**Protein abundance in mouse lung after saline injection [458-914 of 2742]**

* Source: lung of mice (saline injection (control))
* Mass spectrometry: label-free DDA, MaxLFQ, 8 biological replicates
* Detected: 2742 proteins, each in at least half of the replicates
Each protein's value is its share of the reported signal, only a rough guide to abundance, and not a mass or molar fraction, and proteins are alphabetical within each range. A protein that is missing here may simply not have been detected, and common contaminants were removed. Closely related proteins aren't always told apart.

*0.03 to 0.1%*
Abracl [Q4KML4]; Alcam [Q61490]; Ap2b1 [Q9DBG3]; Apoa4 [P06728]; Apoh [Q01339]; Bcap31 [Q61335]; Carhsp1 [Q9CR86]; Cct4 [P80315]; Cct8 [P42932]; Cdh5 [P55284]; Cfh [P06909]; Clic1 [Q9Z1Q5]; Ctnnb1 [Q02248]; Cyb5a [P56395]; Ddost [O54734]; Dlst [Q9D2G2]; Dpysl3 [Q62188]; Enpep [P16406].
Esd [Q9R0P3]; F11r [O88792]; Fga [E9PV24]; Fh [P97807]; Ganab [Q8BHN3]; Glg1 [Q61543]; Gucy1a1 [Q9ERL9]; Gyg1 [Q9R062]; H2-Q10 [P01898]; H2ac15 [Q8CGP7]; Hnrnpc [Q9Z204]; Hnrnpm [Q9D0E1]; Hspa9 [P38647]; Icam2 [P35330]; Kras [P32883]; Krt8 [P11679]; Lrrc59 [Q922Q8]; Macf1 [Q9QXZ0].
Mapk3 [Q63844]; Naxd [Q9CZ42]; Nebl [Q9DC07]; Niban2 [Q8R1F1]; Pabpc1 [P29341]; Pdhb [Q9D051]; Pecam1 [Q08481]; Pf4 [Q9Z126]; Prkar2a [P12367]; Psma4 [Q9R1P0]; Psmb1 [O09061]; Psmb2 [Q9R1P3]; Psme1 [P97371]; Ptges3 [Q9R0Q7]; Ptms [Q9D0J8]; Pygm [Q9WUB3]; Rab5c [P35278]; Ranbp1 [P34022].
Rnh1 [Q91VI7]; Rpl11 [Q9CXW4]; Rpl23a [P62751]; Rpl28 [P41105]; Rpl30 [P62889]; Rpl9 [P51410]; Rps11 [P62281]; Rps27 [Q6ZWU9]; Rps8 [P62242]; Rtn4 [Q99P72]; Sdhb [Q9CQA3]; Septin8 [Q8CHH9]; Serpina1d [Q00897]; Sfpq [Q8VIJ6]; Sftpa1 [P35242]; Slco2a1 [Q9EPT5]; Sorbs3 [Q9R1Z8]; Syncrip [Q7TMK9].
Tmed10 [Q9D1D4]; Txn [P10639]; Uqcrq [Q9CQ69].

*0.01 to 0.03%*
Abcd3 [P55096]; Abhd14b [Q8VCR7]; Acadm [P45952]; Acat2 [Q8CAY6]; Aco1 [P28271]; Acot1 [O55137]; Acot2 [Q9QYR9]; Actn2 [Q9JI91]; Acyp2 [P56375]; Add1 [Q9QYC0]; Adh5 [P28474]; Adsl [P54822]; Ak1 [Q9R0Y5]; Ak2 [Q9WTP6]; Ak3 [Q9WTP7]; Akap12 [Q9WTQ5]; Akap5 [D3YVF0]; Alad [P10518]; Aldh4a1 [Q8CHT0]; Aldh9a1 [Q9JLJ2]; Alyref [O08583]; Ank1 [Q02357].
Anxa4 [P97429]; Anxa7 [Q07076]; Ap1b1 [O35643]; Ap2a2 [P17427]; Ap2s1 [P62743]; Aqp5 [Q9WTY4]; Arcn1 [Q5XJY5]; Arf5 [P84084]; Arhgap1 [Q5FWK3]; Arhgdib [Q61599]; Arl8b [Q9CQW2]; Atl3 [Q91YH5]; Atp1b1 [P14094]; Atp1b3 [P97370]; Atp2a3 [Q64518]; Atp2b1 [G5E829]; Atp5f1d [Q9D3D9]; Atp5f1e [P56382]; Atp5if1 [O35143]; Atp6v1b2 [P62814]; Atp6v1e1 [P50518]; Atp6v1g1 [Q9CR51].
Bin1 [O08539]; Bpgm [P15327]; Ca1 [P13634]; Ca3 [P16015]; Ca4 [Q64444]; Calcrl [Q9R1W5]; Calu [O35887]; Camk2d [Q6PHZ2]; Capn1 [O35350]; Cbr1 [P48758]; Cct3 [P80318]; Cct5 [P80316]; Cct7 [P80313]; Cd74 [P04441]; Cd93 [O89103]; Cdc37 [Q61081]; Ces1c [P23953]; Chia [Q91XA9]; Chmp4b [Q9D8B3]; Ckap4 [Q8BMK4]; Cndp2 [Q9D1A2]; Copa [Q8CIE6].
Copb1 [Q9JIF7]; Copb2 [O55029]; Copg1 [Q9QZE5]; Cox5b [P19536]; Cp [Q61147]; Cpne1 [Q8C166]; Crk [Q64010]; Cstb [Q62426]; Ctsb [P10605]; Ctsc [P97821]; Cycs [P62897]; Cyp2b19 [O55071]; Dag1 [Q62165]; Dbi [P31786]; Dctn1 [O08788]; Dctn2 [Q99KJ8]; Ddah1 [Q9CWS0]; Ddah2 [Q99LD8]; Ddx3x [Q62167]; Ddx6 [P54823]; Dhx9 [O70133]; Dlat [Q8BMF4].
Dld [O08749]; Dnaja1 [P63037]; Dnajb11 [Q99KV1]; Dnajb4 [Q9D832]; Dock7 [Q8R1A4]; Dpp4 [P28843]; Dync1li1 [Q8R1Q8]; Eif1 [P48024]; Eif1ax [Q8BMJ3]; Eif3b [Q8JZQ9]; Eif3g [Q9Z1D1]; Eif4b [Q8BGD9]; Elavl1 [P70372]; Epb41l5 [Q8BGS1]; Ephx1 [Q9D379]; Eprs1 [Q8CGC7]; Erh [P84089]; Erp29 [P57759]; Erp44 [Q9D1Q6]; Esam [Q925F2]; Esyt1 [Q3U7R1]; F2 [P19221].
Fau [P62862]; Fbln5 [Q9WVH9]; Fdps [Q920E5]; Fgb [Q8K0E8]; Fkbp2 [P45878]; Fkbp3 [Q62446]; Fkbp4 [P30416]; G3bp1 [P97855]; G6pdx [Q00612]; Galk1 [Q9R0N0]; Gatd3 [Q9D172]; Gda [Q9R111]; Gdi1 [P50396]; Glrx [Q9QUH0]; Gnaq [P21279]; Gng12 [Q9DAS9]; Gng5 [Q80SZ7]; Gpd1 [P13707]; Gpd2 [Q64521]; Gpx3 [P46412]; Gpx4 [O70325]; Gstk1 [Q9DCM2].
Gstt1 [Q64471]; Gstt3 [Q99L20]; Gucy1b1 [O54865]; Guk1 [Q64520]; H1-5 [P43276]; H2-D1 [P01899]; H2-L [P01897]; H6pd [Q8CFX1]; Hk1 [P17710]; Hnrnph1 [O35737]; Hnrnpul2 [Q00PI9]; Hp [Q61646]; Hp1bp3 [Q3TEA8]; Hpcal1 [P62748]; Hprt1 [P00493]; Hsd17b11 [Q9EQ06]; Hsd17b4 [P51660]; Hspa12b [Q9CZJ2]; Hspa4 [Q61316]; Hyou1 [Q9JKR6]; Igfbp7 [Q61581]; Ighg [P01863].
Immt [Q8CAQ8]; Inpp5a [Q7TNC9]; Isg15 [Q64339]; Itga1 [Q3V3R4]; Itga3 [Q62470]; Itga8 [A2ARA8]; Itgb2 [P11835]; Itih4 [A6X935]; Ivd [Q9JHI5]; Kank3 [Q9Z1P7]; Khsrp [Q3U0V1]; Kif5b [Q61768]; Kng1 [O08677]; Lbr [Q3U9G9]; Limch1 [Q3UH68]; Lims1 [Q99JW4]; Lman1 [Q9D0F3]; Lpp [Q8BFW7]; Lrba [Q9ESE1]; Lrp1 [Q91ZX7]; Lta4h [P24527]; Lum [P51885].
Lxn [P70202]; Lyn [P25911]; Lypla1 [P97823]; Lypla2 [Q9WTL7]; M6pr [P24668]; Manf [Q9CXI5]; Maoa [Q64133]; Maob [Q8BW75]; Mapk1 [P63085]; Mb [P04247]; Mme [Q61391]; Mogs [Q80UM7]; Mprip [P97434]; Mpst [Q99J99]; Mtarc2 [Q922Q1]; Mthfd1 [Q922D8]; Myh10 [Q61879]; Myh11 [O08638]; Myl11 [P97457]; Myl4 [P09541]; Myl9 [Q9CQ19]; Myo1d [Q5SYD0].
Myof [Q69ZN7]; Nap1l4 [Q78ZA7]; Nceh1 [Q8BLF1]; Ndufa10 [Q99LC3]; Ndufa12 [Q7TMF3]; Ndufa5 [Q9CPP6]; Ndufa6 [Q9CQZ5]; Ndufa8 [Q9DCJ5]; Ndufb4 [Q9CQC7]; Ndufb5 [Q9CQH3]; Ndufs1 [Q91VD9]; Ndufs3 [Q9DCT2]; Ndufs4 [Q9CXZ1]; Nid1 [P10493]; Nme1 [P15532]; Nnt [Q61941]; Nptn [P97300]; Nrp1 [P97333]; Nsf [P46460]; Nt5c [Q9JM14]; Nt5e [Q61503]; Nudc [O35685].
Ogn [Q62000]; Otub1 [Q7TQI3]; Pa2g4 [P50580]; Pacsin2 [Q9WVE8]; Pafah1b2 [Q61206]; Pcbp2 [Q61990]; Pcca [Q91ZA3]; Pcmt1 [P23506]; Pdcd10 [Q8VE70]; Pdcd6ip [Q9WU78]; Pde5a [Q8CG03]; Pdha1 [P35486]; Pdlim1 [O70400]; Pdlim2 [Q8R1G6]; Pdlim5 [Q8CI51]; Pebp1 [P70296]; Pfkl [P12382]; Pgls [Q9CQ60]; Pgm2 [Q7TSV4]; Phb1 [P67778]; Phb2 [O35129]; Plg [P20918].
Plin3 [Q9DBG5]; Plvap [Q91VC4]; Podxl [Q9R0M4]; Pon3 [Q62087]; Postn [Q62009]; Ppid [Q9CR16]; Ppm1f [Q8CGA0]; Ppp1ca [P62137]; Ppp1cb [P62141]; Ppp1r12a [Q9DBR7]; Ppp2cb [P62715]; Ppp2r2a [Q6P1F6]; Prdx3 [P20108]; Prkar1a [Q9DBC7]; Prkcsh [O08795]; Prpf19 [Q99KP6]; Prpf8 [Q99PV0]; Prps1 [Q9D7G0]; Psma2 [P49722]; Psma3 [O70435]; Psma6 [Q9QUM9]; Psmb10 [O35955].
Psmc1 [P62192]; Psmc2 [P46471]; Psmc3 [O88685]; Psmc4 [P54775]; Psmc5 [P62196]; Psmc6 [P62334]; Psmd1 [Q3TXS7]; Psmd11 [Q8BG32]; Psmd2 [Q8VDM4]; Psmd4 [O35226]; Psmd6 [Q99JI4]; Psmd7 [P26516]; Psme2 [P97372]; Ptgfrn [Q9WV91]; Ptgis [O35074]; Ptgr1 [Q91YR9]; Ptma [P26350]; Ptpa [P58389]; Ptpn11 [P35235]; Pygb [Q8CI94]; Qki [Q9QYS9]; Rab2a [P53994].
Rab5b [P61021]; Ralb [Q9JIW9]; Rars1 [Q9D0I9]; Rasip1 [Q3U0S6]; Rbbp7 [Q60973]; Rbbp9 [O88851]; Rbm8a [Q9CWZ3]; Rbmxl1 [Q91VM5]; Rigi [Q6Q899]; Rpl21 [O09167]; Rpl22 [P67984]; Rpl26 [P61255]; Rpl31 [P62900]; Rpl35a [O55142]; Rpl36 [P47964]; Rpl38 [Q9JJI8]; Rplp2 [P99027]; Rpn1 [Q91YQ5]; Rpn2 [Q9DBG6]; Rps21 [Q9CQR2]; Rps23 [P62267]; Rps5 [P97461].
Rras2 [P62071]; Rrbp1 [Q99PL5]; Rtcb [Q99LF4]; S100a13 [P97352]; Scarb2 [O35114]; Sdha [Q8K2B3]; Sec11a [Q9R0P6]; Sec22b [O08547]; Septin4 [P28661]; Septin9 [Q80UG5]; Serbp1 [Q9CY58]; Serpinc1 [P32261]; Sfxn3 [Q91V61]; Sh3bgrl [Q9JJU8]; Slc25a11 [Q9CR62]; Snd1 [Q78PY7]; Snrpd1 [P62315]; Snrpd3 [P62320]; Sntb2 [Q61235]; Snx12 [O70493]; Snx2 [Q9CWK8]; Snx3 [O70492].
Snx6 [Q6P8X1]; Sod2 [P09671]; Sod3 [O09164]; Sparc [P07214]; Spon1 [Q8VCC9]; Spr [Q64105]; Spta1 [P08032]; Sptb [P15508]; Sri [Q6P069]; Srsf2 [Q62093]; Srsf7 [Q8BL97]; Ssb [P32067]; Ssr4 [Q62186]; St13 [Q99L47]; Stat3 [P42227]; Steap3 [Q8CI59]; Stmn1 [P54227]; Strap [Q9Z1Z2]; Stx12 [Q9ER00]; Sucla2 [Q9Z2I9]; Suclg1 [Q9WUM5]; Tardbp [Q921F2].
Tcp1 [P11983]; Tgm2 [P21981]; Thbd [P15306]; Thbs1 [P35441]; Tjp2 [Q9Z0U1]; Tmed9 [Q99KF1]; Tmem30a [Q8VEK0]; Tmem43 [Q9DBS1]; Tmod3 [Q9JHJ0]; Tnni3 [P48787]; Tns3 [Q5SSZ5]; Trim16 [Q99PP9]; Trim28 [Q62318]; Tspan8 [Q8R3G9]; Tufm [Q8BFR5]; Twf1 [Q91YR1]; Txndc5 [Q91W90]; Txnl1 [Q8CDN6]; Ube2d3 [P61079]; Ugp2 [Q91ZJ5]; Ugt1a6 [Q64435]; Vamp8 [O70404].
Vapb [Q9QY76]; Vasp [P70460]; Vdac3 [Q60931]; Vps35 [Q9EQH3]; Vwa5a [Q99KC8]; Xdh [Q00519]; Ybx1 [P62960]; Zyx [Q62523].